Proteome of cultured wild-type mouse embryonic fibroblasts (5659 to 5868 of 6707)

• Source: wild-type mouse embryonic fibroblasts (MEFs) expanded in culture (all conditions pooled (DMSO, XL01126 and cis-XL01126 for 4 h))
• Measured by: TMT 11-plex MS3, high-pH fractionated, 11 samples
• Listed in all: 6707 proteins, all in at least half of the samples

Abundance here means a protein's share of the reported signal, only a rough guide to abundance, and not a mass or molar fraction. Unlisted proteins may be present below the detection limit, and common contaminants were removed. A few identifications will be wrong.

Arg1 (Arginase-1): 5.6 ppm; Mmgt1 (ER membrane protein complex subunit 5): 5.6 ppm; Lmbrd1 (Lysosomal cobalamin transport escort protein LMBD1): 5.6 ppm; Surf1 (Surfeit locus protein 1): 5.6 ppm; B3gat3 (Galactosylgalactosylxylosylprotein 3-beta-glucuronosyltransferase 3): 5.6 ppm; Ptges3l (Putative protein PTGES3L): 5.6 ppm; Borcs6 (BLOC-1-related complex subunit 6): 5.6 ppm; Wdr53 (WD repeat-containing protein 53): 5.6 ppm; Uqcc1 (Ubiquinol-cytochrome c reductase complex assembly factor 1): 5.6 ppm.
Iqca1 (Dynein regulatory complex protein 11): 5.6 ppm; Polr3c (DNA-directed RNA polymerase III subunit RPC3): 5.6 ppm; Nmi (N-myc-interactor): 5.6 ppm; Foxp4 (Forkhead box protein P4): 5.6 ppm; Pag1 (Phosphoprotein associated with glycosphingolipid-enriched microdomains 1): 5.6 ppm; Smim12 (Small integral membrane protein 12): 5.5 ppm; Snrk (SNF-related serine/threonine-protein kinase): 5.5 ppm; Rnaseh2c (Ribonuclease H2 subunit C): 5.5 ppm; Rcbtb1 (RCC1 and BTB domain-containing protein 1): 5.5 ppm.
Fbxl15 (F-box/LRR-repeat protein 15): 5.5 ppm; Ap5m1 (AP-5 complex subunit mu-1): 5.5 ppm; Aph1a (Gamma-secretase subunit APH-1A): 5.5 ppm; Dph2 (2-(3-amino-3-carboxypropyl)histidine synthase subunit 2): 5.5 ppm; Wdr4 (tRNA (guanine-N(7)-)-methyltransferase non-catalytic subunit WDR4): 5.5 ppm; Tle5 (TLE family member 5): 5.5 ppm; Eef2kmt (Protein-lysine N-methyltransferase EEF2KMT): 5.5 ppm; Lmtk3 (Serine/threonine-protein kinase LMTK3): 5.5 ppm; Wac (WW domain-containing adapter protein with coiled-coil): 5.5 ppm.
Shroom1 (Protein Shroom1): 5.5 ppm; Peds1 (Plasmanylethanolamine desaturase 1): 5.5 ppm; Arvcf (Splicing regulator ARVCF): 5.5 ppm; Arl10 (ADP-ribosylation factor-like protein 10): 5.5 ppm; Rps6kc1 (Ribosomal protein S6 kinase delta-1): 5.5 ppm; Pdcd4 (Programmed cell death protein 4): 5.4 ppm; Trnau1ap (tRNA selenocysteine 1-associated protein 1): 5.4 ppm; Fzd1 (Frizzled-1): 5.4 ppm; Fhip2b (FHF complex subunit HOOK-interacting protein 2B): 5.4 ppm.
Epb41 (Protein 4.1): 5.4 ppm; Tmem62 (Transmembrane protein 62): 5.4 ppm; Dgke (Diacylglycerol kinase epsilon): 5.4 ppm; Ssu72 (RNA polymerase II subunit A C-terminal domain phosphatase SSU72): 5.4 ppm; Vti1a (Vesicle transport through interaction with t-SNAREs homolog 1A): 5.4 ppm; Gen1 (Flap endonuclease GEN homolog 1): 5.4 ppm; Pold3 (DNA polymerase delta subunit 3): 5.4 ppm; Epg5 (Ectopic P granules protein 5 homolog): 5.4 ppm; Mogat2 (2-acylglycerol O-acyltransferase 2): 5.4 ppm.
Nup42 (Nucleoporin NUP42): 5.4 ppm; Pex1 (Peroxisomal ATPase PEX1): 5.3 ppm; Obi1 (ORC ubiquitin ligase 1): 5.3 ppm; Rlig1 (RNA ligase 1): 5.3 ppm; Kctd16 (BTB/POZ domain-containing protein KCTD16): 5.3 ppm; Gemin7 (Gem-associated protein 7): 5.3 ppm; Pole3 (DNA polymerase epsilon subunit 3): 5.3 ppm; Pank1 (Pantothenate kinase 1): 5.3 ppm; Prkab2 (5'-AMP-activated protein kinase subunit beta-2): 5.3 ppm.
Sytl1 (Synaptotagmin-like protein 1): 5.3 ppm; Atg9a (Autophagy-related protein 9A): 5.3 ppm; Parp8 (Protein mono-ADP-ribosyltransferase PARP8): 5.3 ppm; Senp1 (Sentrin-specific protease 1): 5.3 ppm; Senp6 (Sentrin-specific protease 6): 5.3 ppm; Bfar (Bifunctional apoptosis regulator): 5.3 ppm; Ift57 (Intraflagellar transport protein 57 homolog): 5.3 ppm; Tbck (TBC domain-containing protein kinase-like protein): 5.3 ppm; Sema3f (Semaphorin-3F): 5.3 ppm.
Wdr73 (Integrator complex assembly factor WDR73): 5.3 ppm; Mbnl2 (Muscleblind-like protein 2): 5.2 ppm; Atm (Serine-protein kinase ATM): 5.2 ppm; Fgd1 (FYVE, RhoGEF and PH domain-containing protein 1): 5.2 ppm; Mettl14 (N(6)-adenosine-methyltransferase non-catalytic subunit METTL14): 5.2 ppm; Slc16a4 (Monocarboxylate transporter 5): 5.2 ppm; Acy3 (N-acyl-aromatic-L-amino acid amidohydrolase (carboxylate-forming)): 5.2 ppm; Mtmr14 (Phosphatidylinositol-3,5-bisphosphate 3-phosphatase MTMR14): 5.2 ppm; Slc7a2 (Cationic amino acid transporter 2): 5.2 ppm.
Txndc16 (Thioredoxin domain-containing protein 16): 5.2 ppm; Washc3 (WASH complex subunit 3): 5.2 ppm; Fam111a (Serine protease FAM111A): 5.2 ppm; Xrcc4 (DNA repair protein XRCC4): 5.2 ppm; Pde8a (High affinity cAMP-specific and IBMX-insensitive 3',5'-cyclic phosphodiesterase 8A): 5.2 ppm; Atf7ip (Activating transcription factor 7-interacting protein 1): 5.2 ppm; Cdyl (Chromodomain Y-like protein): 5.2 ppm; Xylt2 (Xylosyltransferase 2): 5.2 ppm; Pla2g6 (85/88 kDa calcium-independent phospholipase A2): 5.2 ppm.
Hltf (Helicase-like transcription factor): 5.2 ppm; Dusp22 (Dual specificity protein phosphatase 22): 5.2 ppm; Ammecr1 (Nuclear protein AMMECR1): 5.2 ppm; Ift56 (Intraflagellar transport protein 56): 5.2 ppm; Zyg11b (Protein zyg-11 homolog B): 5.2 ppm; Matn2 (Matrilin-2): 5.2 ppm; Relb (Transcription factor RelB): 5.1 ppm; Klhl11 (Kelch-like protein 11): 5.1 ppm; Fam118a (Protein FAM118A): 5.1 ppm.
Flrt2 (Leucine-rich repeat transmembrane protein FLRT2): 5.1 ppm; Mb21d2 (Nucleotidyltransferase MB21D2): 5.1 ppm; Ift74 (Intraflagellar transport protein 74 homolog): 5.1 ppm; Phlpp2 (PH domain leucine-rich repeat-containing protein phosphatase 2): 5.1 ppm; Stat5a (Signal transducer and activator of transcription 5A): 5 ppm; Dmac2 (Distal membrane-arm assembly complex protein 2): 5 ppm; Jak2 (Tyrosine-protein kinase JAK2): 5 ppm; Tmem19 (Transmembrane protein 19): 5 ppm; Aftph (Aftiphilin): 5 ppm.
Rad9a (Cell cycle checkpoint control protein RAD9A): 5 ppm; F8a1 (40-kDa huntingtin-associated protein): 5 ppm; Rrn3 (RNA polymerase I-specific transcription initiation factor RRN3): 5 ppm; Med29 (Mediator of RNA polymerase II transcription subunit 29): 5 ppm; Cachd1 (VWFA and cache domain-containing protein 1): 5 ppm; Prxl2c (Peroxiredoxin-like 2C): 5 ppm; Notch1 (Neurogenic locus notch homolog protein 1): 5 ppm; Mrpl50 (Large ribosomal subunit protein mL50): 5 ppm; Trpc4ap (Short transient receptor potential channel 4-associated protein): 5 ppm.
Ust (Uronyl 2-sulfotransferase): 5 ppm; Dlg3 (Disks large homolog 3): 5 ppm; Tomm40l (Mitochondrial import receptor subunit TOM40B): 5 ppm; Rbm12b1/Rbm12b2 (RNA-binding protein 12B-A): 5 ppm; Asah2 (Neutral ceramidase): 5 ppm; Zbed6 (Zinc finger BED domain-containing protein 6): 5 ppm; Arrb1 (Beta-arrestin-1): 4.9 ppm; Tbx15 (T-box transcription factor TBX15): 4.9 ppm; Rab4a (Ras-related protein Rab-4A): 4.9 ppm.
Timm8a1 (Mitochondrial import inner membrane translocase subunit Tim8 A): 4.9 ppm; Ccnl2 (Cyclin-L2): 4.9 ppm; Pkp1 (Plakophilin-1): 4.9 ppm; Gemin8 (Gem-associated protein 8): 4.9 ppm; Slc6a8 (Sodium- and chloride-dependent creatine transporter 1): 4.9 ppm; Eral1 (GTPase Era, mitochondrial): 4.9 ppm; Trafd1 (TRAF-type zinc finger domain-containing protein 1): 4.9 ppm; Adipor1 (Adiponectin receptor protein 1): 4.9 ppm; Znf592 (Zinc finger protein 592): 4.9 ppm.
Pus7l (Pseudouridylate synthase PUS7L): 4.9 ppm; Adat3 (Probable inactive tRNA-specific adenosine deaminase-like protein 3): 4.9 ppm; Srgap1 (SLIT-ROBO Rho GTPase-activating protein 1): 4.9 ppm; Klhl21 (Kelch-like protein 21): 4.8 ppm; Bckdhb (2-oxoisovalerate dehydrogenase subunit beta, mitochondrial): 4.8 ppm; Lpcat2 (Lysophosphatidylcholine acyltransferase 2): 4.8 ppm; Ess2 (Splicing factor ESS-2 homolog): 4.8 ppm; Znf771 (Zinc finger protein 771): 4.8 ppm; Sat2 (Thialysine N-epsilon-acetyltransferase): 4.8 ppm.
Csnk1e (Casein kinase I isoform epsilon): 4.8 ppm; Gpatch4 (G patch domain-containing protein 4): 4.8 ppm; Sgf29 (SAGA-associated factor 29): 4.8 ppm; Hax1 (HCLS1-associated protein X-1): 4.8 ppm; Ptprf (Receptor-type tyrosine-protein phosphatase F): 4.8 ppm; Cdca3 (Cell division cycle-associated protein 3): 4.8 ppm; Kctd3 (BTB/POZ domain-containing protein KCTD3): 4.8 ppm; Plekhg5 (Pleckstrin homology domain-containing family G member 5): 4.8 ppm; Adprm (Manganese-dependent ADP-ribose/CDP-alcohol diphosphatase): 4.8 ppm.
Ndrg4 (Protein NDRG4): 4.8 ppm; Nol3 (Nucleolar protein 3): 4.8 ppm; Dusp14 (Dual specificity protein phosphatase 14): 4.8 ppm; Atpaf2 (ATP synthase mitochondrial F1 complex assembly factor 2): 4.7 ppm; Nfx1 (Transcriptional repressor NF-X1): 4.7 ppm; Pias2 (E3 SUMO-protein ligase PIAS2): 4.7 ppm; Dcun1d3 (DCN1-like protein 3): 4.7 ppm; Usp30 (Ubiquitin carboxyl-terminal hydrolase 30): 4.7 ppm; Ep300 (Histone acetyltransferase p300): 4.7 ppm.
Gpatch1 (G patch domain-containing protein 1): 4.7 ppm; Dock2 (Dedicator of cytokinesis protein 2): 4.7 ppm; Ttc12 (Tetratricopeptide repeat protein 12): 4.7 ppm; Adat2 (tRNA-specific adenosine deaminase 2): 4.7 ppm; Nudt7 (Peroxisomal coenzyme A diphosphatase NUDT7): 4.7 ppm; Bloc1s5 (Biogenesis of lysosome-related organelles complex 1 subunit 5): 4.7 ppm; Rbfa (Putative ribosome-binding factor A, mitochondrial): 4.7 ppm; Timm29 (Mitochondrial import inner membrane translocase subunit Tim29): 4.7 ppm; Ankrd1 (Ankyrin repeat domain-containing protein 1): 4.7 ppm.
Znf687 (Zinc finger protein 687): 4.6 ppm; Epha7 (Ephrin type-A receptor 7): 4.6 ppm; Nab1 (NGFI-A-binding protein 1): 4.6 ppm; Vps9d1 (VPS9 domain-containing protein 1): 4.6 ppm; Lsm1 (U6 snRNA-associated Sm-like protein LSm1): 4.6 ppm; Azi2 (5-azacytidine-induced protein 2): 4.6 ppm; Sav1 (Protein salvador homolog 1): 4.6 ppm; Slc25a40 (Mitochondrial glutathione transporter SLC25A40): 4.6 ppm; Fbxl6 (F-box/LRR-repeat protein 6): 4.6 ppm.
Irak1 (Interleukin-1 receptor-associated kinase 1): 4.6 ppm; Tgfbr1 (TGF-beta receptor type-1): 4.6 ppm; Tnks (Poly [ADP-ribose] polymerase tankyrase-1): 4.6 ppm; Fam83h (Protein FAM83H): 4.6 ppm; Pear1 (Platelet endothelial aggregation receptor 1): 4.6 ppm; Abhd5 (1-acylglycerol-3-phosphate O-acyltransferase ABHD5): 4.6 ppm; Ap1s2 (AP-1 complex subunit sigma-2): 4.6 ppm; Helz2 (3'-5' exoribonuclease HELZ2): 4.6 ppm; Tbc1d7 (TBC1 domain family member 7): 4.6 ppm.
Mpzl1 (Myelin protein zero-like protein 1): 4.6 ppm; Cyria (CYFIP-related Rac1 interactor A): 4.6 ppm; Mlh1 (DNA mismatch repair protein Mlh1): 4.6 ppm; Srf (Serum response factor): 4.6 ppm; Fam83d (Protein FAM83D): 4.6 ppm; Max (Protein max): 4.6 ppm; Morc3 (MORC family CW-type zinc finger protein 3): 4.5 ppm; Rgl2 (Ral guanine nucleotide dissociation stimulator-like 2): 4.5 ppm; Sgpp1 (Sphingosine-1-phosphate phosphatase 1): 4.5 ppm.
Jmjd1c (Probable JmjC domain-containing histone demethylation protein 2C): 4.5 ppm; Pdgfd (Platelet-derived growth factor D): 4.5 ppm; Dph7 (Diphthine methyltransferase): 4.5 ppm; Rps6kb2 (Ribosomal protein S6 kinase beta-2): 4.5 ppm; Neu3 (Sialidase-3): 4.5 ppm; Recql (ATP-dependent DNA helicase Q1): 4.5 ppm; Secisbp2l (Selenocysteine insertion sequence-binding protein 2-like): 4.5 ppm; Mtfmt (Methionyl-tRNA formyltransferase, mitochondrial): 4.5 ppm; Pex6 (Peroxisomal ATPase PEX6): 4.5 ppm.
Zdhhc17 (Palmitoyltransferase ZDHHC17): 4.5 ppm; Mt2 (Metallothionein-2): 4.5 ppm; Cop1 (E3 ubiquitin-protein ligase COP1): 4.5 ppm; Cyp39a1 (24-hydroxycholesterol 7-alpha-hydroxylase): 4.5 ppm; Fam83b (Protein FAM83B): 4.5 ppm; Smarcal1 (SWI/SNF-related matrix-associated actin-dependent regulator of chromatin subfamily A-like protein 1): 4.5 ppm; Kif3c (Kinesin-like protein KIF3C): 4.5 ppm; Jund/Jun (Transcription factor JunD): 4.5 ppm; Stat2 (Signal transducer and activator of transcription 2): 4.5 ppm.
Opa3 (Optic atrophy 3 protein homolog): 4.5 ppm; Pkd1 (Polycystin-1): 4.5 ppm; Nemp1 (Nuclear envelope integral membrane protein 1): 4.5 ppm.